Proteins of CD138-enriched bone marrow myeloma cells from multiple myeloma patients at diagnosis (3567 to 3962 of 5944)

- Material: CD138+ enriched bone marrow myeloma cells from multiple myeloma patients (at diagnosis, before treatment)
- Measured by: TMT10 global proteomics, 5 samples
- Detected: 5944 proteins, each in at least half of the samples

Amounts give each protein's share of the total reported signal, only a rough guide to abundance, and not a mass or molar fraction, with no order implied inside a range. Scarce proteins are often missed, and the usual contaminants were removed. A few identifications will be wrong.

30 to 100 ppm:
ACYP2 (Acylphosphatase-2) [P14621]; ALDH3A2 (Aldehyde dehydrogenase family 3 member A2) [P51648]; ALG11 (GDP-Man:Man(3)GlcNAc(2)-PP-Dol alpha-1,2-mannosyltransferase) [Q2TAA5]; ALG8 (Dolichyl pyrophosphate Glc1Man9GlcNAc2 alpha-1,3-glucosyltransferase) [Q9BVK2]; ALG9 (Alpha-1,2-mannosyltransferase ALG9) [Q9H6U8]; ALKBH5 (RNA demethylase ALKBH5) [Q6P6C2]; AP1S1 (AP-1 complex subunit sigma-1A) [P61966]; AP3S1 (AP-3 complex subunit sigma-1) [Q92572]; APTX (Aprataxin) [Q7Z2E3]; ARG1 (Arginase-1) [P05089]; ARHGAP27 (Rho GTPase-activating protein 27) [Q6ZUM4]; ARID4A (AT-rich interactive domain-containing protein 4A) [P29374]; ARID4B (AT-rich interactive domain-containing protein 4B) [Q4LE39]; ARIH2 (E3 ubiquitin-protein ligase ARIH2) [O95376]; ARL6IP5 (PRA1 family protein 3) [O75915].
ARL8A (ADP-ribosylation factor-like protein 8A) [Q96BM9]; ARRB1 (Beta-arrestin-1) [P49407]; ATG13 (Autophagy-related protein 13) [O75143]; ATG16L1 (Autophagy-related protein 16-1) [Q676U5]; ATG4B (Cysteine protease ATG4B) [Q9Y4P1]; ATG5 (Autophagy protein 5) [Q9H1Y0]; ATP6V0A1 (V-type proton ATPase 116 kDa subunit a 1) [Q93050]; ATP7A (Copper-transporting ATPase 1) [Q04656]; ATXN3 (Ataxin-3) [P54252]; AVL9 (Late secretory pathway protein AVL9 homolog) [Q8NBF6]; BACH1 (Transcription regulator protein BACH1) [O14867]; BBLN (Bublin coiled-coil protein) [Q9BUW7]; BCAP29 (B-cell receptor-associated protein 29) [Q9UHQ4]; BCL7C/BCL7B/BCL7A (B-cell CLL/lymphoma 7 protein family member C) [Q8WUZ0]; BCL9 (B-cell CLL/lymphoma 9 protein) [O00512].
BLOC1S1 (Biogenesis of lysosome-related organelles complex 1 subunit 1) [P78537]; BORCS6 (BLOC-1-related complex subunit 6) [Q96GS4]; BORCS8 (BLOC-1-related complex subunit 8) [Q96FH0]; BRD1 (Bromodomain-containing protein 1) [O95696]; BRD7 (Bromodomain-containing protein 7) [Q9NPI1]; BRD8 (Bromodomain-containing protein 8) [Q9H0E9]; BSDC1 (BSD domain-containing protein 1) [Q9NW68]; BUD23 (18S rRNA (guanine-N(7))-methyltransferase) [O43709]; CAMK2G (Calcium/calmodulin-dependent protein kinase type II subunit gamma) [Q13555]; CASP7 (Caspase-7) [P55210]; CBX4 (E3 SUMO-protein ligase CBX4) [O00257]; CCDC117 (Coiled-coil domain-containing protein 117) [Q8IWD4]; CCDC134 (Coiled-coil domain-containing protein 134) [Q9H6E4]; CCDC43 (Coiled-coil domain-containing protein 43) [Q96MW1]; CCL5 (C-C motif chemokine 5) [P13501].
CCND1 (G1/S-specific cyclin-D1) [P24385]; CCPG1 (Cell cycle progression protein 1) [Q9ULG6]; CD109 (CD109 antigen) [Q6YHK3]; CD151 (CD151 antigen) [P48509]; CD180 (CD180 antigen) [Q99467]; CD63 (CD63 antigen) [P08962]; CDC34 (Ubiquitin-conjugating enzyme E2 R1) [P49427]; CDK4 (Cyclin-dependent kinase 4) [P11802]; CDKN1B (Cyclin-dependent kinase inhibitor 1B) [P46527]; CEP192 (Centrosomal protein of 192 kDa) [Q8TEP8]; CEP43 (Centrosomal protein 43) [O95684]; CFP (Properdin) [P27918]; CHCHD1 (Small ribosomal subunit protein mS37) [Q96BP2]; CHMP3 (Charged multivesicular body protein 3) [Q9Y3E7]; CHP1 (Calcineurin B homologous protein 1) [Q99653].
CIB1 (Calcium and integrin-binding protein 1) [Q99828]; CIC (Protein capicua homolog) [Q96RK0]; CLPTM1 (Putative lipid scramblase CLPTM1) [O96005]; CMBL (Carboxymethylenebutenolidase homolog) [Q96DG6]; CMC2 (COX assembly mitochondrial protein 2 homolog) [Q9NRP2]; CNST (Consortin) [Q6PJW8]; CNTRL (Centriolin) [Q7Z7A1]; COA3 (Cytochrome c oxidase assembly factor 3 homolog, mitochondrial) [Q9Y2R0]; COMTD1 (Catechol O-methyltransferase domain-containing protein 1) [Q86VU5]; COPS8 (COP9 signalosome complex subunit 8) [Q99627]; COX7A2L (Cytochrome c oxidase subunit 7A2-like, mitochondrial) [O14548]; COX7B (Cytochrome c oxidase subunit 7B, mitochondrial) [P24311]; CP (Ceruloplasmin) [P00450]; CRIP1 (Cysteine-rich protein 1) [P50238]; CRYL1 (Lambda-crystallin homolog) [Q9Y2S2].
CYB5A (Cytochrome b5) [P00167]; CYFIP2 (Cytoplasmic FMR1-interacting protein 2) [Q96F07]; CYTH4/TMF1 (Cytohesin-4) [Q9UIA0]; DCAF11 (DDB1- and CUL4-associated factor 11) [Q8TEB1]; DCAF6 (DDB1- and CUL4-associated factor 6) [Q58WW2]; DCTD (Deoxycytidylate deaminase) [P32321]; DDX11/DDX11L8 (ATP-dependent DNA helicase DDX11) [Q96FC9]; DDX47 (Probable ATP-dependent RNA helicase DDX47) [Q9H0S4]; DERA (Deoxyribose-phosphate aldolase) [Q9Y315]; DERL3 (Derlin-3) [Q96Q80]; DICER1 (Endoribonuclease Dicer) [Q9UPY3]; DIMT1 (Dimethyladenosine transferase) [Q9UNQ2]; DMAC2 (Distal membrane-arm assembly complex protein 2) [Q9NW81]; DMAC2L (ATP synthase subunit s, mitochondrial) [Q99766]; DNAH8 (Dynein axonemal heavy chain 8) [Q96JB1].
DNAJB12 (DnaJ homolog subfamily B member 12) [Q9NXW2]; DNAJC2 (DnaJ homolog subfamily C member 2) [Q99543]; DNAJC21 (DnaJ homolog subfamily C member 21) [Q5F1R6]; DOP1B (Protein DOP1B) [Q9Y3R5]; DPY19L1 (Protein C-mannosyl-transferase DPY19L1) [Q2PZI1]; DSN1 (Kinetochore-associated protein DSN1 homolog) [Q9H410]; DTNBP1 (Dysbindin) [Q96EV8]; ECHDC3 (Enoyl-CoA hydratase domain-containing protein 3, mitochondrial) [Q96DC8]; EED (Polycomb protein EED) [O75530]; EEF2K (Eukaryotic elongation factor 2 kinase) [O00418]; EHMT1 (Histone-lysine N-methyltransferase EHMT1) [Q9H9B1]; ELL (RNA polymerase II elongation factor ELL) [P55199]; ELP4 (Elongator complex protein 4) [Q96EB1]; ERCC2 (General transcription and DNA repair factor IIH helicase subunit XPD) [P18074]; ERCC5 (DNA excision repair protein ERCC-5) [P28715].
ERI1 (3'-5' exoribonuclease 1) [Q8IV48]; EXOC5 (Exocyst complex component 5) [O00471]; EXOSC2 (Exosome complex component RRP4) [Q13868]; EXOSC3 (Exosome complex component RRP40) [Q9NQT5]; EXOSC7 (Exosome complex component RRP42) [Q15024]; FAM133B/FAM133A (Protein FAM133B) [Q5BKY9]; FAS (Tumor necrosis factor receptor superfamily member 6) [P25445]; FAT3 (Protocadherin Fat 3) [Q8TDW7]; FCSK (L-fucose kinase) [Q8N0W3]; FER (Tyrosine-protein kinase Fer) [P16591]; FES (Tyrosine-protein kinase Fes/Fps) [P07332]; FGFR1OP2 (FGFR1 oncogene partner 2) [Q9NVK5]; FHIT (Bis(5'-adenosyl)-triphosphatase) [P49789]; FHL2 (Four and a half LIM domains protein 2) [Q14192]; FKBP1A/FKBP1C/FKBP1B (Peptidyl-prolyl cis-trans isomerase FKBP1A) [P62942].
FLI1 (Friend leukemia integration 1 transcription factor) [Q01543]; FN1 (Fibronectin) [P02751]; FNTB/CHURC1 (Protein farnesyltransferase subunit beta) [P49356]; FTH1/FTMT (Ferritin heavy chain) [P02794]; GAB1 (GRB2-associated-binding protein 1) [Q13480]; GABPB1/GABPB2 (GA-binding protein subunit beta-1) [Q06547]; GBP4/GBP6/GBP7 (Guanylate-binding protein 4) [Q96PP9]; GET4 (Golgi to ER traffic protein 4 homolog) [Q7L5D6]; GGA1 (ADP-ribosylation factor-binding protein GGA1) [Q9UJY5]; GLUL (Glutamine synthetase) [P15104]; GNB1 (Guanine nucleotide-binding protein G(I)/G(S)/G(T) subunit beta-1) [P62873]; GNG7 (Guanine nucleotide-binding protein G(I)/G(S)/G(O) subunit gamma-7) [O60262]; GOLGA7 (Golgin subfamily A member 7) [Q7Z5G4]; GOLM1 (Golgi membrane protein 1) [Q8NBJ4]; GON7 (EKC/KEOPS complex subunit GON7) [Q9BXV9].
GPT2 (Alanine aminotransferase 2) [Q8TD30]; GRAMD1C (Protein Aster-C) [Q8IYS0]; GSPT2 (Eukaryotic peptide chain release factor GTP-binding subunit ERF3B) [Q8IYD1]; GTF2H3 (General transcription factor IIH subunit 3) [Q13889]; GUF1 (Translation factor GUF1, mitochondrial) [Q8N442]; HCK/SLA2 (Tyrosine-protein kinase HCK) [P08631]; HDAC5 (Histone deacetylase 5) [Q9UQL6]; HDHD2 (Haloacid dehalogenase-like hydrolase domain-containing protein 2) [Q9H0R4]; HELZ (Probable helicase with zinc finger domain) [P42694]; HERC5 (E3 ISG15--protein ligase HERC5) [Q9UII4]; HERPUD1 (Homocysteine-responsive endoplasmic reticulum-resident ubiquitin-like domain member 1 protein) [Q15011]; HIKESHI (Protein Hikeshi) [Q53FT3]; HIRIP3 (HIRA-interacting protein 3) [Q9BW71]; HLA-E (HLA class I histocompatibility antigen, alpha chain E) [P13747]; HNMT (Histamine N-methyltransferase) [P50135].
HOOK1 (Protein Hook homolog 1) [Q9UJC3]; HSPBP1 (Hsp70-binding protein 1) [Q9NZL4]; IBA57 (Iron-sulfur cluster assembly factor IBA57, mitochondrial) [Q5T440]; IFIH1 (Interferon-induced helicase C domain-containing protein 1) [Q9BYX4]; IFIT3 (Interferon-induced protein with tetratricopeptide repeats 3) [O14879]; IGHG1 (Immunoglobulin heavy constant gamma 1) [P01857]; INCENP (Inner centromere protein) [Q9NQS7]; INTS2 (Integrator complex subunit 2) [Q9H0H0]; INTS5 (Integrator complex subunit 5) [Q6P9B9]; INTS8 (Integrator complex subunit 8) [Q75QN2]; IRF2 (Interferon regulatory factor 2) [P14316]; ITPR1 (Inositol 1,4,5-trisphosphate-gated calcium channel ITPR1) [Q14643]; ITPRID2 (Protein ITPRID2) [P28290]; ITPRIP/LDAF1 (Inositol 1,4,5-trisphosphate receptor-interacting protein) [Q8IWB1]; JSRP1 (Junctional sarcoplasmic reticulum protein 1) [Q96MG2].
KAT2B (Histone acetyltransferase KAT2B) [Q92831]; KBTBD11 (Kelch repeat and BTB domain-containing protein 11) [O94819]; KCNAB2 (Voltage-gated potassium channel subunit beta-2) [Q13303]; KGD4 (Alpha-ketoglutarate dehydrogenase component 4) [P82909]; KIAA0319L (Dyslexia-associated protein KIAA0319-like protein) [Q8IZA0]; KIF15 (Kinesin-like protein KIF15) [Q9NS87]; KIF22 (Kinesin-like protein KIF22) [Q14807]; KIFBP (KIF-binding protein) [Q96EK5]; KLHDC4 (Kelch domain-containing protein 4) [Q8TBB5]; KNTC1 (Kinetochore-associated protein 1) [P50748]; KRAS/HRAS/NRAS (GTPase KRas) [P01116]; L2HGDH (L-2-hydroxyglutarate dehydrogenase, mitochondrial) [Q9H9P8]; LAMTOR4 (Ragulator complex protein LAMTOR4) [Q0VGL1]; LAMTOR5 (Ragulator complex protein LAMTOR5) [O43504]; LAX1 (Lymphocyte transmembrane adapter 1) [Q8IWV1].
LENG8 (Leukocyte receptor cluster member 8) [Q96PV6]; LGALS9 (Galectin-9) [O00182]; LGALSL (Galectin-related protein) [Q3ZCW2]; LIMA1 (LIM domain and actin-binding protein 1) [Q9UHB6]; LRCH4 (Leucine-rich repeat and calponin homology domain-containing protein 4) [O75427]; LRRC41 (Leucine-rich repeat-containing protein 41) [Q15345]; LRRC57 (Leucine-rich repeat-containing protein 57) [Q8N9N7]; LRWD1 (Leucine-rich repeat and WD repeat-containing protein 1) [Q9UFC0]; LTV1 (Protein LTV1 homolog) [Q96GA3]; LZIC (Protein LZIC) [Q8WZA0]; MAGEA4/MAGEA8 (Melanoma-associated antigen 4) [P43358]; MAN2C1 (Alpha-mannosidase 2C1) [Q9NTJ4]; MANBA (Beta-mannosidase) [O00462]; MAP3K20 (Mitogen-activated protein kinase kinase kinase 20) [Q9NYL2]; MAP4K4 (Mitogen-activated protein kinase kinase kinase kinase 4) [O95819].
MAP7D1 (MAP7 domain-containing protein 1) [Q3KQU3]; MCM3AP (Germinal-center associated nuclear protein) [O60318]; MED12/MED12L (Mediator of RNA polymerase II transcription subunit 12) [Q93074]; MED17 (Mediator of RNA polymerase II transcription subunit 17) [Q9NVC6]; MED8 (Mediator of RNA polymerase II transcription subunit 8) [Q96G25]; MEMO1 (Protein MEMO1) [Q9Y316]; METTL16 (RNA N(6)-adenosine-methyltransferase METTL16) [Q86W50]; METTL26 (Methyltransferase-like 26) [Q96S19]; MIEF1 (Mitochondrial dynamics protein MIEF1) [Q9NQG6]; MMAB (Corrinoid adenosyltransferase MMAB) [Q96EY8]; MPHOSPH8 (M-phase phosphoprotein 8) [Q99549]; MRPL13 (Large ribosomal subunit protein uL13m) [Q9BYD1]; MRPL23 (Large ribosomal subunit protein uL23m) [Q16540]; MRPL27 (Large ribosomal subunit protein bL27m) [Q9P0M9]; MRPL35 (Large ribosomal subunit protein bL35m) [Q9NZE8].
MRPL38 (Large ribosomal subunit protein mL38) [Q96DV4]; MRPL41 (Large ribosomal subunit protein mL41) [Q8IXM3]; MRPL50 (Large ribosomal subunit protein mL50) [Q8N5N7]; MRPS16 (Small ribosomal subunit protein bS16m) [Q9Y3D3]; MRPS24 (Small ribosomal subunit protein uS3m) [Q96EL2]; MRPS7 (Small ribosomal subunit protein uS7m) [Q9Y2R9]; MSRB2 (Methionine-R-sulfoxide reductase B2, mitochondrial) [Q9Y3D2]; MSTO1 (Protein misato homolog 1) [Q9BUK6]; MTX1 (Metaxin-1) [Q13505]; MVK (Mevalonate kinase) [Q03426]; MYG1 (MYG1 exonuclease) [Q9HB07]; MYL4 (Myosin light chain 4) [P12829]; N4BP1 (NEDD4-binding protein 1) [O75113]; NAA16 (N-alpha-acetyltransferase 16, NatA auxiliary subunit) [Q6N069]; NAV1 (Neuron navigator 1) [Q8NEY1].
NAXD (ATP-dependent (S)-NAD(P)H-hydrate dehydratase) [Q8IW45]; NCAPD3 (Condensin-2 complex subunit D3) [P42695]; NCAPG2 (Condensin-2 complex subunit G2) [Q86XI2]; NCBP2/NCBP2L (Nuclear cap-binding protein subunit 2) [P52298]; NCOA2 (Nuclear receptor coactivator 2) [Q15596]; NDC80 (Kinetochore protein NDC80 homolog) [O14777]; NDUFAF1 (Complex I intermediate-associated protein 30, mitochondrial) [Q9Y375]; NDUFAF3 (NADH dehydrogenase [ubiquinone] 1 alpha subcomplex assembly factor 3) [Q9BU61]; NECAP1 (Adaptin ear-binding coat-associated protein 1) [Q8NC96]; NFIA (Nuclear factor 1 A-type) [Q12857]; NFKBIB (NF-kappa-B inhibitor beta) [Q15653]; NHLRC2 (NHL repeat-containing protein 2) [Q8NBF2]; NLRX1 (NLR family member X1) [Q86UT6]; NMD3 (60S ribosomal export protein NMD3) [Q96D46]; NOL7 (U3 small nucleolar RNA-associated protein NOL7) [Q9UMY1].
NOM1 (Nucleolar MIF4G domain-containing protein 1) [Q5C9Z4]; NOP9 (Nucleolar protein 9) [Q86U38]; NPEPL1 (Probable aminopeptidase NPEPL1) [Q8NDH3]; NPL (N-acetylneuraminate lyase) [Q9BXD5]; NPTN (Neuroplastin) [Q9Y639]; NSA2 (Ribosome biogenesis protein NSA2 homolog) [O95478]; NTMT1 (N-terminal Xaa-Pro-Lys N-methyltransferase 1) [Q9BV86]; NUDT2 (Bis(5'-nucleosyl)-tetraphosphatase [asymmetrical]) [P50583]; NUP43 (Nucleoporin Nup43) [Q8NFH3]; NUP62 (Nuclear pore glycoprotein p62) [P37198]; NUSAP1 (Nucleolar and spindle-associated protein 1) [Q9BXS6]; OMA1 (Metalloendopeptidase OMA1, mitochondrial) [Q96E52]; ORC3 (Origin recognition complex subunit 3) [Q9UBD5]; OSBPL9 (Oxysterol-binding protein-related protein 9) [Q96SU4]; OXNAD1 (Oxidoreductase NAD-binding domain-containing protein 1) [Q96HP4].
P3H1/P3H2 (Prolyl 3-hydroxylase 1) [Q32P28]; PAGE5 (P antigen family member 5) [Q96GU1]; PARP2 (Poly [ADP-ribose] polymerase 2) [Q9UGN5]; PBDC1 (Protein PBDC1) [Q9BVG4]; PCIF1 (mRNA (2'-O-methyladenosine-N(6)-)-methyltransferase) [Q9H4Z3]; PDF (Peptide deformylase, mitochondrial) [Q9HBH1]; PDLIM2 (PDZ and LIM domain protein 2) [Q96JY6]; PEF1 (Peflin) [Q9UBV8]; PIGT (GPI-anchor transamidase component PIGT) [Q969N2]; PIK3R1 (Phosphatidylinositol 3-kinase regulatory subunit alpha) [P27986]; PLEKHO1 (Pleckstrin homology domain-containing family O member 1) [Q53GL0]; PLIN4 (Perilipin-4) [Q96Q06]; PNPLA8 (Calcium-independent phospholipase A2-gamma) [Q9NP80]; PNPO (Pyridoxine-5'-phosphate oxidase) [Q9NVS9]; POLA2 (DNA polymerase alpha subunit B) [Q14181].
POLR2C (DNA-directed RNA polymerase II subunit RPB3) [P19387]; POMP (Proteasome maturation protein) [Q9Y244]; PPIL2 (RING-type E3 ubiquitin-protein ligase PPIL2) [Q13356]; PPP1R12C (Protein phosphatase 1 regulatory subunit 12C) [Q9BZL4]; PREX1 (Phosphatidylinositol 3,4,5-trisphosphate-dependent Rac exchanger 1 protein) [Q8TCU6]; PRORP (Mitochondrial ribonuclease P catalytic subunit) [O15091]; PRRC2B (Protein PRRC2B) [Q5JSZ5]; PTEN (Phosphatidylinositol 3,4,5-trisphosphate 3-phosphatase and dual-specificity protein phosphatase PTEN) [P60484]; PTK2 (Focal adhesion kinase 1) [Q05397]; PUM2 (Pumilio homolog 2) [Q8TB72]; PXN (Paxillin) [P49023]; PYCARD (Apoptosis-associated speck-like protein containing a CARD) [Q9ULZ3]; QRICH1 (Transcriptional regulator QRICH1) [Q2TAL8]; RAB21 (Ras-related protein Rab-21) [Q9UL25]; RAB32 (Ras-related protein Rab-32) [Q13637].
RAB44 (Ras-related protein Rab-44) [Q7Z6P3]; RAB5B (Ras-related protein Rab-5B) [P61020]; RAB6B/RAB6C (Ras-related protein Rab-6B) [Q9NRW1]; RAB9A/RAB9B (Ras-related protein Rab-9A) [P51151]; RABGGTB (Geranylgeranyl transferase type-2 subunit beta) [P53611]; RABIF (Guanine nucleotide exchange factor MSS4) [P47224]; RAD1 (Cell cycle checkpoint protein RAD1) [O60671]; RAP1A (Ras-related protein Rap-1A) [P62834]; RAP1GAP2 (Rap1 GTPase-activating protein 2) [Q684P5]; RAP2B (Ras-related protein Rap-2b) [P61225]; RASA1 (Ras GTPase-activating protein 1) [P20936]; RBM15B (Putative RNA-binding protein 15B) [Q8NDT2]; RBM38/RBM24 (RNA-binding protein 38) [Q9H0Z9]; RBM42 (RNA-binding protein 42) [Q9BTD8]; RBMS1 (RNA-binding motif, single-stranded-interacting protein 1) [P29558].
RECQL5 (ATP-dependent DNA helicase Q5) [O94762]; RER1 (Protein RER1) [O15258]; RIOK1 (Serine/threonine-protein kinase RIO1) [Q9BRS2]; RMC1 (Regulator of MON1-CCZ1 complex) [Q96DM3]; RNF214 (RING finger protein 214) [Q8ND24]; RPS29 (Small ribosomal subunit protein uS14) [P62273]; RPS6KA1 (Ribosomal protein S6 kinase alpha-1) [Q15418]; RREB1 (Ras-responsive element-binding protein 1) [Q92766]; RTF2 (Replication termination factor 2) [Q9BY42]; SARDH (Sarcosine dehydrogenase, mitochondrial) [Q9UL12]; SCARB2 (Lysosome membrane protein 2) [Q14108]; SEPSECS (O-phosphoseryl-tRNA(Sec) selenium transferase) [Q9HD40]; SF3B4 (Splicing factor 3B subunit 4) [Q15427]; SFXN5 (Sideroflexin-5) [Q8TD22]; SGSM3 (Small G protein signaling modulator 3) [Q96HU1].
SIAE (Sialate O-acetylesterase) [Q9HAT2]; SIKE1 (Suppressor of IKBKE 1) [Q9BRV8]; SIRT1 (NAD-dependent protein deacetylase sirtuin-1) [Q96EB6]; SIRT5 (NAD-dependent protein deacylase sirtuin-5, mitochondrial) [Q9NXA8]; SLC12A6/SLC12A5 (Solute carrier family 12 member 6) [Q9UHW9]; SLC25A46 (Mitochondrial outer membrane protein SLC25A46) [Q96AG3]; SLC27A4 (Long-chain fatty acid transport protein 4) [Q6P1M0]; SLC30A9 (Proton-coupled zinc antiporter SLC30A9, mitochondrial) [Q6PML9]; SLFN11/SLFN13 (Schlafen family member 11) [Q7Z7L1]; SMARCAD1 (SWI/SNF-related matrix-associated actin-dependent regulator of chromatin subfamily A containing DEAD/H box 1) [Q9H4L7]; SMARCB1 (SWI/SNF-related matrix-associated actin-dependent regulator of chromatin subfamily B member 1) [Q12824]; SMYD5 (Protein-lysine N-trimethyltransferase SMYD5) [Q6GMV2]; SNRPB2 (U2 small nuclear ribonucleoprotein B'') [P08579]; SNX29 (Sorting nexin-29) [Q8TEQ0]; SOS1 (Son of sevenless homolog 1) [Q07889].
SP4 (Transcription factor Sp4) [Q02446]; SPART (Spartin) [Q8N0X7]; SPECC1L (Cytospin-A) [Q69YQ0]; SPTY2D1 (Protein SPT2 homolog) [Q68D10]; SRA1 (Steroid receptor RNA activator 1) [Q9HD15]; SSNA1 (Microtubule nucleation factor SSNA1) [O43805]; ST3GAL6 (Type 2 lactosamine alpha-2,3-sialyltransferase) [Q9Y274]; STK38L (Serine/threonine-protein kinase 38-like) [Q9Y2H1]; STX4 (Syntaxin-4) [Q12846]; SVIP (Small VCP/p97-interacting protein) [Q8NHG7]; TACC3 (Transforming acidic coiled-coil-containing protein 3) [Q9Y6A5]; TAF5 (Transcription initiation factor TFIID subunit 5) [Q15542]; TBC1D1 (TBC1 domain family member 1) [Q86TI0]; TCIRG1 (V-type proton ATPase 116 kDa subunit a 3) [Q13488]; TGFB1 (Transforming growth factor beta-1 proprotein) [P01137].
THEM6 (Protein THEM6) [Q8WUY1]; THG1L (Probable tRNA(His) guanylyltransferase) [Q9NWX6]; THUMPD3 (tRNA (guanine(6)-N(2))-methyltransferase THUMP3) [Q9BV44]; TIMM8A (Mitochondrial import inner membrane translocase subunit Tim8 A) [O60220]; TIMM8B (Mitochondrial import inner membrane translocase subunit Tim8 B) [Q9Y5J9]; TJAP1 (Tight junction-associated protein 1) [Q5JTD0]; TJP2 (Tight junction protein 2) [Q9UDY2]; TK1 (Thymidine kinase, cytosolic) [P04183]; TMA16 (Translation machinery-associated protein 16) [Q96EY4]; TMCO1 (Calcium load-activated calcium channel) [Q9UM00]; TMEM205 (Transmembrane protein 205) [Q6UW68]; TMEM209 (Transmembrane protein 209) [Q96SK2]; TMEM30A (Cell cycle control protein 50A) [Q9NV96]; TMEM33 (Transmembrane protein 33) [P57088]; TNKS1BP1 (182 kDa tankyrase-1-binding protein) [Q9C0C2].
TNS1/TNS2 (Tensin-1) [Q9HBL0]; TOM1 (Target of Myb1 membrane trafficking protein) [O60784]; TPX2 (Targeting protein for Xklp2) [Q9ULW0]; TRADD (Tumor necrosis factor receptor type 1-associated DEATH domain protein) [Q15628]; TRIAP1 (TP53-regulated inhibitor of apoptosis 1) [O43715]; TRIM4 (E3 ubiquitin-protein ligase TRIM4) [Q9C037]; TRMT6 (tRNA (adenine(58)-N(1))-methyltransferase non-catalytic subunit TRM6) [Q9UJA5]; TSC2 (Tuberin) [P49815]; TSSC4 (U5 small nuclear ribonucleoprotein TSSC4) [Q9Y5U2]; TXNDC9 (Thioredoxin domain-containing protein 9) [O14530]; TXNL4A (Thioredoxin-like protein 4A) [P83876]; UBFD1 (Ubiquitin domain-containing protein UBFD1) [O14562]; UBR1 (E3 ubiquitin-protein ligase UBR1) [Q8IWV7]; UQCC6 (Ubiquinol-cytochrome c reductase complex assembly factor 6) [Q69YU5]; USP48 (Ubiquitin carboxyl-terminal hydrolase 48) [Q86UV5].
VAV3 (Guanine nucleotide exchange factor VAV3) [Q9UKW4]; VKORC1 (Vitamin K epoxide reductase complex subunit 1) [Q9BQB6]; VPS16 (Vacuolar protein sorting-associated protein 16 homolog) [Q9H269]; VPS51 (Vacuolar protein sorting-associated protein 51 homolog) [Q9UID3]; VRK3 (Serine/threonine-protein kinase VRK3) [Q8IV63]; WASH3P/WASH2P/WASHC1/… (Putative WAS protein family homolog 3) [C4AMC7]; WDR12 (Ribosome biogenesis protein WDR12) [Q9GZL7]; WDR6 (tRNA (34-2'-O)-methyltransferase regulator WDR6) [Q9NNW5]; WDR82 (WD repeat-containing protein 82) [Q6UXN9]; WRN (Bifunctional 3'-5' exonuclease/ATP-dependent helicase WRN) [Q14191]; XPO4 (Exportin-4) [Q9C0E2]; YBX3 (Y-box-binding protein 3) [P16989]; YES1 (Tyrosine-protein kinase Yes) [P07947]; ZFAND2B (AN1-type zinc finger protein 2B) [Q8WV99]; ZNF148 (Zinc finger protein 148) [Q9UQR1].
ZNF292 (Zinc finger protein 292) [O60281]; ZNF451 (E3 SUMO-protein ligase ZNF451) [Q9Y4E5]; ZNF648 (Zinc finger protein 648) [Q5T619]; ZNF652/ZBTB47 (Zinc finger protein 652) [Q9Y2D9]; ZNF787 (Zinc finger protein 787) [Q6DD87]; ZNG1A/ZNG1C (Zinc-regulated GTPase metalloprotein activator 1A) [Q9BRT8].